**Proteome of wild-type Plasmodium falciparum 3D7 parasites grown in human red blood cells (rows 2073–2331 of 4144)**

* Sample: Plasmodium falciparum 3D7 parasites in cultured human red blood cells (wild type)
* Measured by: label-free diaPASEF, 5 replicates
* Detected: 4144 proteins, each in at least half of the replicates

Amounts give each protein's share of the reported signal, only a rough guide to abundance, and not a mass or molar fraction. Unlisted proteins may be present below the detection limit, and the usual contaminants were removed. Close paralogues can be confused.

symbol,accession,protein name,amount (ppm),seen in
PF3D7_1313700,Q8IEH6,"Maf-like protein, putative",78,5/5
PF3D7_0323800,O97306,Uncharacterized protein,78,5/5
PF3D7_0801900,C0H4R0,"Lysine-specific histone demethylase, putative",78,5/5
PF3D7_0528000,A0A5K1K941,"Proteasome maturation factor UMP1, putative",77,5/5
PF3D7_0506800,Q8I434,"Transcription factor 25, putative",77,5/5
PF3D7_1118400,Q8III4,"Haloacid dehalogenase-like hydrolase, putative",77,5/5
PF3D7_1414600,Q8I720,GTP--RNA guanylyltransferase,77,5/5
PF3D7_0522900,Q8I3N4,"Zinc finger protein, putative",77,5/5
PF3D7_1251400,Q8I4S0,Uncharacterized protein,77,5/5
PF3D7_1215400,Q8I5Q2,Uncharacterized protein,77,5/5
PF3D7_0513200,Q8I3X5,CPSF_A domain-containing protein,77,5/5
PF3D7_0626200,C6KT98,Uncharacterized protein,77,5/5
PF3D7_0113200,B9ZSJ1,Uncharacterized protein,77,5/5
PF3D7_0829000,Q8IBC1,CCAAT-box DNA binding protein subunit B,77,5/5
PF3D7_1124800,Q8IIB5,Ribosome biogenesis regulatory protein,77,5/5
TRAPPC5,Q7KQM2,Trafficking protein particle complex subunit 5,77,5/5
PF3D7_1469600,Q8IKE1,Acetyl-CoA carboxylase,77,5/5
PF3D7_1418200,Q8ILR4,Uncharacterized protein,77,5/5
PF3D7_1222500,Q8I5J0,Diphthamide synthase,77,5/5
PF3D7_1330300,C0H5E9,"DnaJ protein, putative",77,5/5
PF3D7_1433100,Q8ILD2,"HID1 domain-containing protein, putative",77,5/5
PF3D7_0302000,O97334,"Pre-mRNA-splicing factor PRP46, putative",77,5/5
PF3D7_1009400,Q8IJV1,"Zinc finger protein, putative",77,5/5
PK4,C6KTB8,Eukaryotic translation initiation factor 2-alpha kinase PK4,77,5/5
PF3D7_1428500,Q8ILH9,"Protein kinase, putative",76,5/5
PF3D7_1239900,Q8I524,"Vacuolar protein sorting-associated protein 16, putative",76,5/5
PF3D7_1220600,Q8I5K7,Uncharacterized protein,76,5/5
PF3D7_1437400,Q8IL92,"Pantothenate kinase 2, putative",76,5/5
PF3D7_1423300,Q8ILL9,Serine/threonine-protein phosphatase,76,5/5
PF3D7_0514900,Q8I3V9,Uncharacterized protein,76,5/5
PF3D7_1230500,Q8I5B5,"WD repeat-containing protein, putative",76,5/5
PF3D7_0911800,Q8I334,Uncharacterized protein,76,5/5
RH1,P86148,Reticulocyte-binding protein homolog 1,76,5/5
PF3D7_0519200,Q8I3R7,V-type proton ATPase proteolipid subunit,76,5/5
PIMMS43,C6KT40,Ookinete surface protein PIMMS43,76,5/5
PF3D7_0816000,Q8IAZ7,"Ribosome assembly protein RRB1, putative",75,5/5
PF3D7_1325400,Q8IE65,Malaria antigen,75,5/5
PF3D7_1210100,Q8I5U8,"Syntaxin, Qa-SNARE family",75,5/5
PF3D7_1337000,A0A5K1K885,"Mitochondrial intermediate peptidase, putative",75,5/5
PF3D7_1208100,Q8I5W6,U3 small nucleolar RNA-associated protein 20 domain-containing protein,75,5/5
PF3D7_0714300,Q8IBV4,"Palmitoyltransferase DHHC4, putative",75,5/5
PF3D7_0323600,O97305,BSD domain-containing protein,75,5/5
PF3D7_0408100,Q9U0K5,Uncharacterized protein,75,5/5
PF3D7_0519600,Q8I3R4,"Zinc finger protein, putative",75,5/5
PF3D7_1121900,Q8IIE7,"Serine/threonine protein kinase, putative",75,5/5
PF3D7_1228800,Q8I5D0,"WD repeat-containing protein, putative",75,5/5
PF3D7_0719300,Q8IBQ9,"Actin-related protein, putative",75,5/5
PF3D7_1413000,Q8ILW4,Myb-like domain-containing protein,75,5/5
PF3D7_1402100,Q8IM68,tRNA pseudouridine(55) synthase,75,5/5
PF3D7_1325000,Q8IE68,"U6 snRNA-associated Sm-like protein LSm6, putative",75,5/5
PF3D7_1025200,C6S3D4,"ATP synthase mitochondrial F1 complex assembly factor 2, putative",75,5/5
PF3D7_1234600,Q8I576,"Protein TOC75, putative",75,5/5
PF3D7_0403100,Q8I1Z9,"Regulator of chromosome condensation, putative",75,5/5
PF3D7_1236300,Q8I560,Tetratricopeptide repeat protein,74,5/5
PF3D7_1307000,Q8IEP5,"Exosome complex component RRP40, putative",74,5/5
PF3D7_1337200,Q8IDW0,1-deoxy-D-xylulose-5-phosphate synthase,74,5/5
PF3D7_0111800,B9ZSJ0,"Eukaryotic translation initiation factor 4E, putative",74,5/5
PF3D7_0915200,Q8I300,"Ribonuclease H2 subunit C, putative",74,5/5
PF3D7_1354300,Q8IDF8,Putative rRNA methyltransferase,74,5/5
PF3D7_1013900,Q8IJQ6,"Translation initiation factor eIF-2B subunit delta, putative",74,5/5
CS,C6KT66,Chorismate synthase,74,5/5
PF3D7_0220200,Q7KWI7,Uncharacterized protein,74,5/5
PF3D7_1021200,Q8IJJ1,Uncharacterized protein,74,5/5
PF3D7_0606200,C6KSR0,"Ubiquitin-conjugating enzyme E2 PEX4, putative",74,5/5
PF3D7_0733000,Q8IBD8,"Erythrocyte membrane protein 1, PfEMP1",74,5/5
PF3D7_1125800,Q8IIA6,"Kelch domain-containing protein, putative",74,5/5
PF3D7_0615400,C6KSZ5,"Ribonuclease, putative",74,5/5
PF3D7_1233400,A0A144A1C7,Uncharacterized protein,74,5/5
PF3D7_0924400,Q8I2R3,Uncharacterized protein,74,5/5
ROPE,O96133,Repetitive organellar protein,74,5/5
PF3D7_1011500,Q8IJT0,Uncharacterized protein,74,5/5
PF3D7_1444200,Q8IL29,Calmodulin-like protein,74,5/5
PF3D7_0213900,O96219,"RTR1 domain-containing protein, putative",74,5/5
PF3D7_1348600,A0A5K1K8Z2,Uncharacterized protein,73,5/5
PF3D7_1136800,Q8IHZ6,"DnaJ protein, putative",73,5/5
PF3D7_0606000,C6KSQ8,Uncharacterized protein,73,5/5
PF3D7_1346500,A0A5K1K8P9,Uncharacterized protein,73,5/5
PF3D7_0819000,Q8IB25,Cleavage and polyadenylation specificity factor subunit 2,73,5/5
PF3D7_0607400,C6KSS2,"G-protein associated signal transduction protein, putative",73,5/5
PF3D7_0910600,Q8I346,SNARE protein,73,5/5
PF3D7_1414500,A0A144A1E4,"Atypical protein kinase, ABC-1 family, putative",73,5/5
MAL7P1.13,C0H4K2,Uncharacterized protein,73,5/5
PF3D7_1324000,Q8IE77,Asparagine synthase,73,5/5
PF3D7_1241800,Q8I511,"ATP-dependent RNA helicase DBP9, putative",73,5/5
PF3D7_1132600,Q8II38,Pre-mRNA-splicing factor 38,73,5/5
PF3D7_0921200,C0H548,Uncharacterized protein,73,5/5
PF3D7_0318500,O77372,Uncharacterized protein,73,5/5
PF3D7_1000200,Q8IK36,Rifin,73,5/5
PF3D7_0214800,O96228,Uncharacterized protein,73,5/5
PF3D7_0903100,Q8I3B7,Protein RER1,73,5/5
PF3D7_0816100,Q8IAZ8,"Phosphopantothenoylcysteine decarboxylase, putative",73,5/5
PF3D7_1434500,Q8ILB9,"Dynein-related AAA-type ATPase, putative",73,5/5
PF3D7_0500900,Q8I491,"Serine/threonine protein kinase, FIKK family",73,5/5
PF3D7_1472600,Q8IKB2,Protein disulfide-isomerase,73,5/5
PF3D7_1149100.1,A0A144A0F5,Uncharacterized protein,73,5/5
PF3D7_1451500,Q8IKW1,"Pre-mRNA-splicing factor CWF18, putative",73,5/5
PF3D7_1013600,Q8IJQ9,Uncharacterized protein,73,5/5
PF3D7_1348400,A0A5K1K8R0,Uncharacterized protein,73,5/5
PF3D7_1450400,Q8IKX2,"Zinc finger protein, putative",72,5/5
PF3D7_1477600,A0A144A325,Surface-associated interspersed protein 14.1 (SURFIN 14.1),72,5/5
PF3D7_1101300,Q8IIY3,Rifin,72,5/5
PF3D7_0505100,Q8I451,"Trafficking protein particle complex subunit 8, putative",72,5/5
PF3D7_0505000,C0H4C6,"MMS19-like protein, putative",72,5/5
PF3D7_1408700,Q8IM09,ubiquitinyl hydrolase 1,72,5/5
PF3D7_1353500,Q8IDG5,"RNA polymerase II transcription factor B subunit 4, putative",72,5/5
PF3D7_1014900,Q8IJP6,Uncharacterized protein,72,5/5
PF3D7_1309700,Q8IEL8,"Vacuolar protein sorting-associated protein 18, putative",72,5/5
PF3D7_1442400,Q8IL47,Uncharacterized protein,72,5/5
PF3D7_1360400,A0A5K1K912,Uncharacterized protein,72,5/5
PF3D7_0113000,Q9U0N1,Glutamic acid-rich protein GARP,72,5/5
PF3D7_1244700,Q8I4Y4,Uncharacterized protein,72,5/5
PF3D7_1224400,Q8I5H3,"WD repeat-containing protein, putative",72,5/5
PF3D7_0627600,C6KTB2,Uncharacterized protein,72,5/5
PF3D7_1203300,Q8I612,"TBCC domain-containing protein, putative",72,5/5
PF3D7_1314000,Q8IEH4,Uncharacterized protein,72,5/5
PF3D7_1367600,Q8ID32,"Ribosome biogenesis protein MRT4, putative",72,5/5
PF3D7_0315400,O97269,Uncharacterized protein,72,5/5
PF3D7_0313100,O77341,"Ubiquitin-protein ligase, putative",72,5/5
PF3D7_0418100,Q8I1Q6,"Protein SOC1, putative",72,5/5
PF3D7_0915100,Q8I301,SUMO-conjugating enzyme UBC9,72,5/5
PF3D7_1211700,Q8I5T4,DNA helicase,72,5/5
PF3D7_1023100,Q8IJH4,"Dynein heavy chain, putative",72,5/5
PF3D7_1422500,Q8ILM8,ERAD-associated E3 ubiquitin-protein ligase HRD1,71,5/5
PF3D7_1113000,Q8IIN2,Uncharacterized protein,71,5/5
PF3D7_1107600,Q8IIS6,Uncharacterized protein,71,5/5
PF3D7_1331100,C0H5F0,"DNA polymerase theta, putative",71,5/5
PF3D7_1433400,Q8ILC9,"Zinc finger protein, putative",71,5/5
PF3D7_0303100,O77314,"CLP1 P-loop domain-containing protein, putative",71,5/5
PF3D7_1353400,Q8IDG6,"Ran-binding protein, putative",71,5/5
PF3D7_1139200,Q8IHX3,"VPS9 domain-containing protein, putative",71,5/5
PF3D7_1121000,Q8IIF7,Palmitoyltransferase,71,5/5
PF3D7_0818000,C0H4V5,"U4/U6.U5 small nuclear ribonucleoprotein, putative",71,5/5
PF3D7_0216600,O96245,MtN3-like protein,71,5/5
PF3D7_0923200,C0H553,"Nitric oxide synthase, putative",71,5/5
PF3D7_0609400,C6KSU1,"Mitochondrial cardiolipin synthase, putative",71,5/5
PF3D7_0713800,Q8IBV9,"Negative elongation factor A, putative",71,5/5
PF3D7_0103800,Q8I2A2,Actin-related protein,71,5/5
PF3D7_0629600,C6KTD1,"RNA-binding protein, putative",71,5/5
PF3D7_1465300,Q8IKI5,"Ribonuclease Z, putative",71,5/5
PF3D7_0515400,C0H4E0,Uncharacterized protein,71,5/5
PF3D7_1349500,A0A5K1K9F8,Uncharacterized protein,70,5/5
PF3D7_1432500,Q8ILD7,"RNA methyltransferase, putative",70,5/5
PF3D7_0709500,Q8IBZ4,Uncharacterized protein,70,5/5
PF3D7_0818500,Q8IB20,"Zinc finger protein, putative",70,5/5
AAT1,C6KTD0,Putative amino acid transporter AAT1,70,5/5
PF3D7_1126500,Q8II99,"WD repeat-containing protein, putative",70,5/5
PF3D7_1248500,Q8I4U9,"Bax inhibitor 1, putative",70,5/5
PF3D7_0907200,Q8I379,"GTPase-activating protein, putative",70,5/5
PF3D7_0923400,Q8I2S2,Uncharacterized protein,70,5/5
PF3D7_0216000,O96239,"DEAD/DEAH box helicase, putative",70,5/5
PF3D7_1205000,Q8I5Z5,Uncharacterized protein PF3D7_1205000,70,5/5
PF3D7_0707200,C0H4L9,Uncharacterized protein,70,5/5
PF3D7_1448400,Q8IKY9,"Ubiquitin-protein ligase, putative",70,5/5
PF3D7_1348300,Q8IDL6,"Elongation factor Tu, putative",70,5/5
PF3D7_1476600,Q8IK70,Uncharacterized protein,70,5/5
PF3D7_1324500,Q8IE72,"DEAD box helicase, putative",70,5/5
PF3D7_0914100,C0H536,Uncharacterized protein,70,5/5
PF3D7_0407900,Q9U0K7,"AAA family ATPase, putative",70,5/5
PF3D7_0323500,O97304,Survival motor neuron-like protein,70,5/5
PF3D7_1366400,A0A5K1K9G4,Rhoptry protein RHOP148,70,5/5
PF3D7_1243500,A0A144A0N0,"Vacuolar-sorting protein SNF7, putative",69,5/5
PF3D7_1458600,Q8IKP5,"Zinc finger protein, putative",69,5/5
PF3D7_0319700,O97278,"ABC transporter I family member 1, putative",69,5/5
PF3D7_1021500,Q8IJI8,"ATP-dependent RNA helicase ROK1, putative",69,5/5
PF3D7_0722500,Q8IBM8,"Pre-mRNA-splicing factor CWC15, putative",69,5/5
PF3D7_0906200,Q8I387,Uncharacterized protein,69,5/5
PF3D7_1028300,Q8IJC1,"rRNA-processing protein EBP2, putative",69,5/5
PF3D7_1409000,Q8IM06,"WD repeat-containing protein, putative",69,5/5
PF3D7_1029900,Q8IJA6,Origin recognition complex subunit 3,69,5/5
PF3D7_1364300,A0A5K1K9B8,Pre-mRNA-splicing factor ATP-dependent RNA helicase PRP16,69,5/5
PF3D7_0203700,A0A143ZWE8,"Protein MAK16, putative",69,5/5
PF3D7_1338900,A0A5K1K8V9,"Serine/threonine protein kinase, putative",69,5/5
PF3D7_1112400,Q8IIN9,"Nucleic acid binding protein, putative",69,5/5
PF3D7_0820500,Q8IB40,"Protein transport protein YIF1, putative",69,5/5
PF3D7_1422700,Q8ILM6,Glutamic acid-rich protein,69,5/5
PF3D7_1449700,Q8IKX8,Exosome complex exonuclease RRP6,69,5/5
PF3D7_0111300,Q8I233,"P-loop containing nucleoside triphosphate hydrolase, putative",69,5/5
PF3D7_0913300,Q8I319,NAD(+) kinase,69,5/5
PF3D7_0703000,Q8IC40,Uncharacterized protein,69,5/5
PF3D7_1220100,Q8I5L1,"Pre-mRNA-processing factor 17, putative",69,5/5
PF3D7_1358600,A0A5K1K8I4,"Zinc finger protein, putative",68,5/5
PF3D7_0919600,Q8I2V7,Dolichyl-diphosphooligosaccharide--protein glycosyltransferase 48 kDa subunit,68,5/5
PF3D7_1469100,Q8IKE6,SNARE protein,68,5/5
PF3D7_1001900,Q8IK17,Pv-fam-h protein,68,5/5
PF3D7_0304900,Q9NLB6,Uncharacterized protein,68,5/5
PF3D7_1336200,Q8IDW9,Uncharacterized protein,68,5/5
PF3D7_1137600,Q8IHY8,Uncharacterized protein,68,4/5
PF3D7_1127900,Q8II84,Uncharacterized protein,68,5/5
PF3D7_1443400,Q8IL37,WD repeat-containing protein,68,5/5
PF3D7_0113700,Q8I2E1,"Heat shock protein 40, type II",68,5/5
PF3D7_0708500,Q8IC04,Heat shock protein 86 family protein,68,5/5
PF3D7_0722100,Q8I6Z3,Protein pelota homolog,68,5/5
PF3D7_0521900,Q8I3P4,Uncharacterized protein,68,5/5
PF08_0048,C0H4W3,Probable ATP-dependent helicase PF08_0048,68,5/5
PF3D7_0933000,Q8I0W1,"CSTF domain-containing protein, putative",68,5/5
PF3D7_1326100,A0A5K1K8S8,"WD repeat-containing protein, putative",68,5/5
PF3D7_1037700,Q8IJ30,Enhancer of rudimentary homolog,68,5/5
PF3D7_1428100,Q8ILI4,"WW domain-binding protein 11, putative",68,5/5
PF3D7_0410500,Q9U0I3,Uncharacterized protein,68,5/5
PF3D7_0316900,O77387,"E3 ubiquitin-protein ligase, putative",68,5/5
PF3D7_0103500,B9ZSI1,Uncharacterized protein,68,5/5
PF3D7_1431300,Q8ILF2,"Large subunit GTPase 1, putative",68,5/5
PF3D7_0730800.1,Q8IBF3,Uncharacterized protein,68,5/5
PF3D7_1127300,Q8II90,tRNA (guanine-N(7)-)-methyltransferase,67,5/5
PF3D7_0716400,A0A143ZY73,"Transcription initiation factor IIA subunit 1, putative",67,5/5
PF3D7_1323800,A0A5K1K8G8,"Vacuolar protein sorting-associated protein 52, putative",67,5/5
PF3D7_0206200,O96156,Pantothenate transporter,67,5/5
PF3D7_1472300,Q8IKB5,Intimal thickness related receptor IRP domain-containing protein,67,5/5
PF3D7_0710400,A0A143ZWE7,"DNA repair protein RAD14, putative",67,5/5
PF3D7_1104300,Q8IIV9,Uncharacterized protein,67,5/5
PF3D7_0902200,C0H514,"Serine/threonine protein kinase, FIKK family",67,5/5
PF3D7_1114100.2,A0A143ZYK6,RHOMBOID-like protein,67,5/5
PF3D7_1324400,Q8IE73,"PRELI domain-containing protein, putative",67,5/5
PF3D7_1243700,Q8I4Z3,"Ubiquitin-conjugating enzyme E2, putative",67,5/5
PF3D7_1250600,Q8I4S8,"Translation initiation factor eIF-2B subunit beta, putative",67,5/5
PF3D7_1029400,Q8IJB1,"LEM3/CDC50 family protein, putative",67,5/5
PF3D7_0403800,Q8I1Z1,"Alpha/beta hydrolase, putative",67,5/5
PF3D7_1124200,A0A143ZYU5,"Thioredoxin-like protein, putative",67,5/5
PF3D7_1311700,Q8I6T6,"Cytochrome c, putative",67,5/5
PF3D7_1351200,A0A5K1K9F9,Glyco_hydro_35 domain-containing protein,67,5/5
PF3D7_1307200,Q8IEP3,"DnaJ protein, putative",66,5/5
PF3D7_0212100,O96201,Transcription factor with AP2 domain(S),66,5/5
PF3D7_1012200,Q8IJS3,Rhoptry associated adhesin,66,5/5
PF3D7_1010200,Q8IJU3,"DNA2/NAM7 helicase, putative",66,5/5
PF3D7_0707600,Q8IC13,"Mediator of RNA polymerase II transcription subunit 10, putative",66,5/5
PF3D7_1412000,Q8ILX4,"p1/s1 nuclease, putative",66,5/5
PF3D7_1355100,Q8IDF0,DNA helicase,66,5/5
PF3D7_0223100,O96292,Rifin,66,5/5
PF3D7_1027100,Q8IJD2,"U3 small nucleolar ribonucleoprotein protein MPP10, putative",66,5/5
PF3D7_1415000,Q8ILU6,Uracil-DNA glycosylase,66,5/5
PF3D7_1238300,Q8I540,"Pre-mRNA-splicing factor CWC22, putative",66,5/5
PF3D7_0926100,Q8I2P8,"Protein kinase, putative",66,5/5
PF3D7_0920500,Q8I2U8,"ADP-ribosylation factor, putative",66,5/5
PF3D7_0114500,Q8I2D5,Uncharacterized protein,66,5/5
PF3D7_1317300,A0A5K1K8R1,RRM domain-containing protein,66,5/5
PF3D7_1209900,Q8I5V0,"ABC transporter B family member 7, putative",66,5/5
PF3D7_1331200,A0A5K1K984,Uncharacterized protein,66,5/5
PF3D7_0913600,Q8I316,Uncharacterized protein,66,5/5
PF3D7_0214900,O96229,Rhoptry neck protein 6,66,5/5
PF3D7_1450300,Q8IKX3,"NADPH--cytochrome P450 reductase, putative",66,5/5
PF3D7_1031200,Q8IJ93,MORN repeat-containing protein 1,66,5/5
PF3D7_1325900,A0A5K1K8R5,Uncharacterized protein,66,5/5
PF3D7_1406300,Q8IM31,Glycerophosphodiester phosphodiesterase,66,5/5
PF3D7_0921600,Q8I2T7,"Tetratricopeptide repeat protein, putative",66,5/5
PF3D7_0417600,Q8I1R1,Uncharacterized protein,66,5/5
CRK2,P61075,Cyclin-dependent kinase 2 homolog,66,5/5
PF3D7_1021100,Q8IJJ2,Uncharacterized protein,65,5/5
PF3D7_1036800,Q8IJ40,"Acetyl-CoA transporter, putative",65,5/5
PF3D7_0424800,Q8IFL8,PRESAN domain-containing protein,65,5/5
PF3D7_0831100,C0H4Z4,Surface-associated interspersed protein 8.1 (SURFIN 8.1),65,5/5
PF3D7_1402400,Q8IM65,"Zinc finger protein, putative",65,5/5
PF3D7_0728800,Q8IBH0,Uncharacterized protein,65,5/5
PF3D7_1016800,Q8IJN0,PRESAN domain-containing protein,65,5/5
MCA2,Q8IL84,Metacaspase-2,65,5/5
PF3D7_1214400,Q8I5R2,ER membrane protein complex subunit 6,65,5/5
PF3D7_1200400,Q8I640,"Erythrocyte membrane protein 1, PfEMP1",65,4/5
PF3D7_0626500,C6KTA1,Uncharacterized protein,65,5/5
PF3D7_1013100,Q8IJR4,"U3 small nucleolar RNA-associated protein 13, putative",65,5/5
PF3D7_0905700.1,A0A143ZWA3,"Autophagy-related protein 3, putative",65,5/5